== Tm6sf1 – Protein Tm6sf1, Rattus norvegicus ==

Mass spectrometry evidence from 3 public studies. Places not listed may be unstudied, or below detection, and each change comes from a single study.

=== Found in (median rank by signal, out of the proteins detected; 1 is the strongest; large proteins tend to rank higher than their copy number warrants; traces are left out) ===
- NR8383 cells; no. 2700 of 6000 (1 study)
- heart; no. 4600 of 6700 (1 study)

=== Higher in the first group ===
- 1 day of differentiation vs undifferentiated myoblasts [membrane-enriched fraction of rat L6 myoblast cell line differentiated into myotubes]: 1.7-fold (n=3)
- 3 days of differentiation vs undifferentiated myoblasts [membrane-enriched fraction of rat L6 myoblast cell line differentiated into myotubes]: 3.2-fold (n=3)
- 7-day myotubes vs undifferentiated myoblasts [membrane-enriched fraction of rat L6 myoblast cell line differentiated into myotubes]: 5.6-fold (n=3)